Title: Sparcl1, SPARC-like protein 1 in Rattus norvegicus [P24054]

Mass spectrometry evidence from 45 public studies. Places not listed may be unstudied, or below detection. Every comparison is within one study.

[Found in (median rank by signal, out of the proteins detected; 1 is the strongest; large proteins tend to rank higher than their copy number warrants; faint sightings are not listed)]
• cerebrospinal fluid [rank 19 of 730 (2 studies)]
• visual cortex [rank 260 of 1900 (1 study)]
• medial amygdala [rank 960 of 4500 (1 study)]
• lateral septum [rank 1100 of 3800 (1 study)]
• cerebellum molecular layer [rank 1500 of 5100 (1 study)]
• hippocampus [rank 1400 of 4600 (8 studies, middle half 1100 to 1600)]
• frontal cortex [rank 1600 of 5800 (2 studies, 600 to 2600)]
• cerebral cortex [rank 1400 of 3900 (1 study)]
• brain [rank 1300 of 3000 (6 studies, 1000 to 1400)]
• cochlea [rank 1100 of 2000 (1 study)]
• cerebellar white matter [rank 1800 of 4900 (1 study)]
• neocortex [rank 1500 of 3300 (1 study)]
• spinal cord [rank 2000 of 5500 (4 studies, 1900 to 3000)]
• spinal dorsal horn [rank 1100 of 1700 (1 study)]
• medial prefrontal cortex [rank 2300 of 4500 (1 study)]
• heart [rank 2700 of 5300 (4 studies, 1300 to 4300)]
• cortical neurons [rank 2600 of 4700 (1 study)]
• right atrium [rank 3100 of 5700 (1 study)]
• left ventricle [rank 3000 of 5400 (1 study)]
• left atrium [rank 3100 of 5600 (1 study)]
• trigeminal ganglion [rank 3000 of 4800 (1 study)]
• right ventricle [rank 3200 of 5300 (1 study)]
• nucleus accumbens [rank 3500 of 5900 (2 studies, 2000 to 5000)]
• lung [rank 3300 of 5100 (3 studies, 1700 to 4100)]
• neurointermediate lobe of pituitary [rank 4500 of 7400 (2 studies, 4100 to 4900)]

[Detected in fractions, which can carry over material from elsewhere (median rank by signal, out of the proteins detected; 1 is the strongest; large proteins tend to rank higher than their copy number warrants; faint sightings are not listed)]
• prefrontal cortex, cytosol [rank 310 of 1200 (2 studies, 300 to 320)]

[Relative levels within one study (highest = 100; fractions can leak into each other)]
• brain 100, lung 27, heart 19

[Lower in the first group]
• 4 h after 13.5 min ischemia-reperfusion vs early time point, without preconditioning [left ventricular myocardium of adult male Sprague-Dawley rats]: 1.4x (n=8)

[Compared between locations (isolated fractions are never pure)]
• brain vs liver [Rattus norvegicus]: quantified only in brain (n=3)
• defect callus with scaffold vs contralateral bone, non-diabetic rats, 21 days [femoral bone tissue of rats]: 2x lower (n=4)
• liver vs brain [Rattus norvegicus]: quantified only in brain (n=8, technical repeats)